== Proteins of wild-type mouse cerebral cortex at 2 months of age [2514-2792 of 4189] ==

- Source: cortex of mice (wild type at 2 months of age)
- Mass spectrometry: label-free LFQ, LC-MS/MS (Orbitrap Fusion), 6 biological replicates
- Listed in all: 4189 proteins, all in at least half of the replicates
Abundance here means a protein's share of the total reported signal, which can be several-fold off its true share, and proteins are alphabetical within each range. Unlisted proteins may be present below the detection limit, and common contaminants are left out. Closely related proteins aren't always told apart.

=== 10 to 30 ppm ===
Abhd10; Abhd14b; Acox1; Acp6; Acsl4; Acyp2; Adck1; Adrm1; Aftph; Agrn; Ak2; Akap12; Akt1; Ank2; Ankrd34a; Ankrd63; Anxa3; Apba2; Apeh; Aplp1; Appl2; Arpp21; Asap2; Atl3; Atp13a1; Atrx.
Bckdha; Bcs1l; C2cd4c; C3; Calcoco1; Carm1; Cfap418; Chtop; Cirbp; Cmbl; Cnbp; Cnr1; Coq7; Cstf2; Ctsl; Cul4a; Cyp2d22; Daam1; Dctn5; Dcun1d1; Ddx3y; Dek; Dhdh; Dhrs7; Dnajb11; Dnajc13.
Dnajc7; Dock4; Dock9; Efnb2; Eif1ax/Eif1a; Elavl4; Evl; Fam241b; Fam81a; Fga; Flad1; Fmnl1; Fnta; Fry; Fsd1l; Gabrb1; Galk1; Gfra2; Gldc; Gtpbp1; Gyg1; Hace1; Hccs; Hddc2; Hexa; Hmgn2.
Hnmt; Hnrnpul1; Hsdl2; Hspa13; Hspb1; Ighg2c; Impdh2; Ipo4; Ist1; Itfg1; Itgb1; Jam3; Katnal1; Kcnq2; Kmt2c; L2hgdh; Lamp5; Lin7b; Lmtk3; Lpin2; Lrrc8a; Lsm4; Lsm8; Luc7l; Lyrm4; Macrod2.
Map2k6; Map7; Mapk8ip3; Mast3; Mbnl2; Mboat7; Mcrip1; Metap1; Micu1; Mipep; Mlec; Mogs; Mrps22; Mrrf; Msi2; Msra; Nav1; Nck2; Nrbp2; Nt5m; Nudcd3; Nudt11/Nudt10; Nudt9; Pakap; Pam; Pex14.
Pgam5; Pip5k1a; Plcd1; Plgrkt; Plin3; Ppp2r2c; Ppp6r3; Prickle2; Prps1l1; Psme3; Psph; Ptpn9; Ptprn; Ptrh2; Uncharacterized protein C1orf198 homolog (Q8C3W1); Rab33b; Rabggtb; Rabif; Raly; Ranbp3; Rasa1; Rbbp7; Rgs10; Ric8a; Rnps1; Rpgr.
Rptor; Rrbp1; S1pr1; Sar1b; Scarb2; Scn4b; Sdr39u1; Sephs1; Setd3; Sgsm1; Shmt2; Slc12a6; Slc25a20; Slc25a23; Slc2a13; Slc30a9; Slc4a7; Slc7a5; Smu1; Sncg; Snrpa; Snrpd1; Snrpg; Srp68; Srrt; Ssr1.
Strip1; Surf4; Syt3; Syt5; Taco1; Tcea1; Thumpd1; Tiam2; Timm22; Timm29; Tinagl1; Tktl1; Tmed9; Tomm20; Top1; Trappc10; Trappc9; Ttc1; Ttc9b; Ttyh3; Tubg1/Tubg2; Txndc12; Uap1l1; Ubr1; Usp47; Vps33a.
Vps33b; Vps35l; Vps4b; Vti1b; Vwa5a; Washc5; Wdfy3; Wdr77; Wipf3; Xpo5; Ythdf2.

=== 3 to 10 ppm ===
Agfg2; Akt2; Ankmy2; Arhgap23; Arhgef12; Atat1; Atg4b; Begain; C1qc; Cacng2; Camsap3; Ccdc92; Ccdc93; Chrm1; Cntn4; Coa3; Csmd1.
Ero1a; Fhip2a; Gpsm1; Grik2; Gtf2i; Hecw2; Iba57; Kcna4; Larp1; Lmo7; Lnpep; Magoh/Magohb; Mocs3; Naga; Ncstn; Nrdc; Ntng1.
Ntrk3; Numa1; Pde6d; Pdlim5; Pik3cd; Plppr2; Prkag2; Rab15; Rasa3; Reps2; Rheb; Rundc3a; Sdcbp; Slc6a3; Slc6a9; Smarcd1; Snrpc.
Tacc1; Tbce; Timm10b; Timm8b; Tmem35a; Trappc2; Urod; V9GX38; Zfyve1.